**Glycine max GLYMA_15G105100 – DUF3700 domain-containing protein**

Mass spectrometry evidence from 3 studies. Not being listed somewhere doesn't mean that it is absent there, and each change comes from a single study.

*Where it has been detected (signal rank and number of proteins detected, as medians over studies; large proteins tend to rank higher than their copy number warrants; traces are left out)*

• tofu  rank 410 of 1300 (1 study)
• miso (microbial community with Glycine max)  rank 410 of 1200 (1 study)
• radicle  rank 2000 of 3100 (1 study)
• leaf  rank 4000 of 7200 (1 study)